== COQ2, 4-hydroxybenzoate polyprenyltransferase, mitochondrial in Homo sapiens ==

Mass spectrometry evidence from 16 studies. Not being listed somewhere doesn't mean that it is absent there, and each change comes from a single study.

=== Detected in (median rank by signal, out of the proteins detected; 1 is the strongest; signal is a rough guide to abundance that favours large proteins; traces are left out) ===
  CD4+ T cells | no. 4200 of 7700 (1 study)
  IMR-90 cells | no. 4200 of 7500 (1 study)
  iPSC-derived macrophages | no. 5400 of 9100 (1 study)
  MDA-MB-231 cells | no. 5500 of 9400 (1 study)
  microglia | no. 5000 of 7200 (1 study)

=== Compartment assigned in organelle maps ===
  mitochondrion | NCI-H1568 cells, NCI-H1975 cells, NCI-H2009 cells, NCI-H727 cells

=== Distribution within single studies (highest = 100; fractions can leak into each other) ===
  BT-549 cells 100, MCF7 cells 79, HCC1954 cells 73, LCC2 cells 70, down to HCC1187 cells 35
  CAL-51 cells 100, MCF7 cells 69, T47D cells 59, SUM149PT cells 58, down to HCC38 cells 35
  CCRF-SB cells 100, SEM cells 89, 697 cells 81, Kasumi-2 cells 72, down to Jurkat cells 14
  fractions of MDA-MB-231 cells: motile vesicles 100, blebbisomes 58, large extracellular vesicles 31

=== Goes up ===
  replicative senescent vs proliferative cells, in human IMR90 lung fibroblasts: quantified only in Senescent (n=4)
  rosiglitazone vs DMSO (8 days), in in vitro differentiated human SGBS adipocytes: 1.8× (n=3)

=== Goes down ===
  auxin-induced UPF1 depletion (24 h) vs DMSO, in human HCT116 cells with auxin-inducible degron-tagged UPF1: 1.5× (n=4)
  NDUFB10 knockout vs wild type, in human HEK293T cells: quantified only in wild type (n=3)
  Inflachromene (5 days) vs untreated, in proliferative early-passage human IMR90 lung fibroblasts: 3.2× (n=3)
  serum starvation (0.01% FBS, 1 day) vs complete medium, in proliferative early-passage human IMR90 lung fibroblasts: 1.8× (n=3)
  erdafitinib-resistant vs parental, in human JMSU1 bladder cancer cells: 2× (n=3)
  10 nM R1881 vs ethanol vehicle, in human LNCaP cells grown in charcoal-stripped serum medium: 1.6× (n=3)
  long-term estrogen-deprived (LTED) vs parental, both serum-starved and unstimulated, in human MCF7 breast cancer cells: quantified only in parental 0 min (n=3)
  10 µM TBBPA vs DMSO (8 days), in in vitro differentiated human SGBS adipocytes: 1.5× (n=4)

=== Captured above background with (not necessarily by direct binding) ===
  wild-type envelope pull-down vs control pull-down, in anti-FLAG pull-downs from human HaCaT keratinocytes expressing FLAG-tagged dengue virus envelope protein: quantified only in HaCaT WT E (n=3)
  E273T envelope pull-down vs control pull-down, in anti-FLAG pull-downs from human HaCaT keratinocytes expressing FLAG-tagged dengue virus envelope protein: quantified only in HaCaT E273T (n=3)